**fadA, 3-ketoacyl-CoA thiolase in Pseudomonas putida [Q88L01]**

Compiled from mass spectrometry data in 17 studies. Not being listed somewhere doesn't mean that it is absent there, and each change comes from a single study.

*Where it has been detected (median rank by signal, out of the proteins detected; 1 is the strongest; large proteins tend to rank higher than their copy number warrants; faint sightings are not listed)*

* cultured cells [#750 of 2000 (16 studies, middle half 640 to 980)]

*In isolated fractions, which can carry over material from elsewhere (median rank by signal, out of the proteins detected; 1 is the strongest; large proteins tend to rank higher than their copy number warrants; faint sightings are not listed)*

* cultured cells, membranes [#450 of 2400 (1 study)]

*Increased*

* 2-aminoethylphosphonate as sole phosphorus source vs low phosphate [membrane-enriched fraction of cultured Pseudomonas putida BIRD-1 ΔaepXVW mutant cells]: 2.9x (n=3)
* gacA deletion vs parent strain [engineered Pseudomonas putida KT2440 strain 2162 cells]: 1.7x (n=4)
* L-malate added to D-alanine vs D-alanine alone [engineered Pseudomonas putida KT2440 strain grown in M9 minimal medium]: 2x (n=3)
* isoprenol vs no isoprenol [Pseudomonas putida KT2440 strain HGL0496 cultured in M9 glucose medium]: 2.9x (n=3)
* isoprenol vs no isoprenol [Pseudomonas putida KT2440 strain HGL0500 cultured in M9 glucose medium]: 2.9x (n=3)
* isoprenol vs no isoprenol [Pseudomonas putida KT2440 strain HGL0638 cultured in M9 glucose medium]: 1.7x (n=3)
* isoprenol vs no isoprenol [Pseudomonas putida KT2440 strain HGL0640 cultured in M9 glucose medium]: 2x (n=3)
* acetate vs glucose as carbon source [Pseudomonas putida KT2440 wild-type strain cultures]: 2.2x (n=3)
* evolved strain LSM1 vs parental strain JE3692, both in glucose minimal medium [cells of engineered Pseudomonas putida KT2440 strains]: 2.7x (n=4)
* 24 h vs 8 h in deepwell plates [Pseudomonas putida KT2440 engineered strain 2595]: 2.3x (n=3)
* 48 h vs 8 h in deepwell plates [Pseudomonas putida KT2440 engineered strain 2595]: 3.2x (n=3)
* CRISPRi PP_0368+PP_0437 vs control strain [Pseudomonas putida KT2440 CRISPRi strains engineered for isoprenol production]: 2.7x (n=3)
* CRISPRi PP_0368+PP_0528+PP_0812 vs control strain [Pseudomonas putida KT2440 CRISPRi strains engineered for isoprenol production]: 2.3x (n=3)
* CRISPRi PP_0368+PP_0751+PP_0812+PP_0815 vs control strain [Pseudomonas putida KT2440 CRISPRi strains engineered for isoprenol production]: 1.8x (n=3)
* CRISPRi PP_0368+PP_0751+PP_0812 vs control strain [Pseudomonas putida KT2440 CRISPRi strains engineered for isoprenol production]: 1.8x (n=3); this study has 5 more such comparisons
* CRISPRi array targeting PP_0368, PP_0528, PP_0751, PP_0815 vs control strain [Pseudomonas putida KT2440 engineered strains for isoprenol production]: 2.1x (n=3)

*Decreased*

* CRISPRi PP_0368+PP_0812+PP_0815+PP_2136 vs control strain [Pseudomonas putida KT2440 CRISPRi strains engineered for isoprenol production]: 8.8x (n=3)
* CRISPRi PP_0751+PP_2136 vs control strain [Pseudomonas putida KT2440 CRISPRi strains engineered for isoprenol production]: 17x (n=3)
* CRISPRi PP_0812+PP_0815+PP_2136 vs control strain [Pseudomonas putida KT2440 CRISPRi strains engineered for isoprenol production]: 65x (n=3)